hisF, Imidazole glycerol phosphate synthase subunit HisF in Akkermansia muciniphila [B2UQA2]

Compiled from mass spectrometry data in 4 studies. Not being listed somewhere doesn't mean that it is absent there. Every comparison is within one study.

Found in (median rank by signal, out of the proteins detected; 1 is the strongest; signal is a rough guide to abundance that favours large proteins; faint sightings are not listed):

cultured cells [rank 690 of 1500 (3 studies, 600 to 1100)]

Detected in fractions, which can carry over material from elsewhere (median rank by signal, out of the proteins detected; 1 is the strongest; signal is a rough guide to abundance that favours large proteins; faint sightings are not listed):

cultured cells, extracellular vesicles [rank 320 of 1200 (1 study)]

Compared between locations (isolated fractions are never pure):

extracellular vesicles vs EV-free supernatant — secreted fractions of Akkermansia muciniphila culture medium — 3.3x higher (n=3)